## Oxidized phospholipids in human MDA-MB-231 breast cancer cells after 2 h with 1 µM iron(III) salophene complex 2 versus DMSO

MDA-MB-231 is a triple-negative human breast cancer cell line. The cells were exposed for 2 h to a low dose of compound 2, one of a series of chlorido[N,N'-disalicylidene-1,2-phenylenediamine]iron(III) (salophene) complexes proposed to kill cancer cells by ferroptosis, or to the DMSO vehicle. Targeted LC-MS/MS then measured phosphatidylcholine (PC), phosphatidylethanolamine (PE) and phosphatidylinositol (PI) species that carry one, two or three extra oxygens on an arachidonic (20:4) or adrenic (22:4) acid chain, the lipid peroxidation products typical of ferroptosis.

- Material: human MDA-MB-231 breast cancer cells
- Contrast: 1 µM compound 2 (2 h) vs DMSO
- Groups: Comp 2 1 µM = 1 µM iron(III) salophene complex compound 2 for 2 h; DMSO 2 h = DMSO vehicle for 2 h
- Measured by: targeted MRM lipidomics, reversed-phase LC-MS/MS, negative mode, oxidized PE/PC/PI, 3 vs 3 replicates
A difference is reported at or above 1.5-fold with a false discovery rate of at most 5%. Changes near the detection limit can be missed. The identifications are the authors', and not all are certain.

Of 33 compounds compared, 31 were higher and 1 lower in “Comp 2 1 µM” than in “DMSO 2 h”.

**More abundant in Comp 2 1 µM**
molecule,factor,consistent replicates,q
PC 18:1/20:4;O3,63-fold,3/3,9e-06
PE 18:0/22:4;O3 (tentative),53-fold,3/3,9e-06
PI 18:0/20:4;O3,32-fold,3/3,4e-06
PC 18:0/20:4;O3,30-fold,3/3,9e-06
PC 16:0/20:4;O3,30-fold,3/3,3e-05
PI 18:1/20:4;O2,24-fold,3/3,2e-05
PI 18:0/22:4;O3 (tentative),21-fold,3/3,2e-05
PE 18:1/20:4;O3,14-fold,3/3,8e-06
PI 18:0/20:4;O2,14-fold,3/3,9e-06
PE 18:0/20:4;O3,14-fold,3/3,1e-05
PI 18:1/20:4;O3,13-fold,3/3,9e-06
PC 18:1/20:4;O2,12-fold,3/3,4e-06
PC 16:0/22:4;O2 (tentative),9.6-fold,3/3,2e-05
PI 18:1/20:4;O,7.5-fold,3/3,6e-05
PI 18:0/22:4;O2 (tentative),6.3-fold,3/3,2e-05
PI 16:0/20:4;O,5.9-fold,3/3,2e-05
PC 18:0/20:4;O2,5-fold,3/3,2e-05
PE 16:0/20:4;O,4.7-fold,3/3,3e-05
PE 18:0/22:4;O2 (tentative),4.4-fold,3/3,5e-05
PI 18:0/20:4;O,4.4-fold,3/3,6e-05
PE 16:0/22:4;O,3.9-fold,3/3,5e-05
PE 18:1/20:4;O2,3.8-fold,3/3,9e-05
PE 18:1/20:4;O,3.8-fold,3/3,7e-05
PE 18:0/20:4;O2,3.7-fold,3/3,9e-05
PI 18:0/22:4;O,3-fold,3/3,0.0005
PC 18:0/20:4;O,2.9-fold,3/3,0.0006
PC 18:1/20:4;O,2.8-fold,3/3,0.001
PC 16:0/20:4;O,2.6-fold,3/3,0.0009
PC 16:0/20:4;O2,2.5-fold,3/3,0.0006
PI 16:0/20:4;O3,2.5-fold,3/3,0.001
PE 18:0/20:4;O,2.3-fold,3/3,0.003

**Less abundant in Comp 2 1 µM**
compound,factor,consistent replicates,q
PC 18:0/22:4;O,2-fold,3/3,0.01

Nearly every oxidized species rises, and the largest increases are in tri-oxygenated forms across PC, PE and PI, which fits free-radical hydroperoxidation of polyunsaturated chains. PC 18:0/22:4;O falls. Rows marked tentative carry adrenic-acid assignments that are less certain.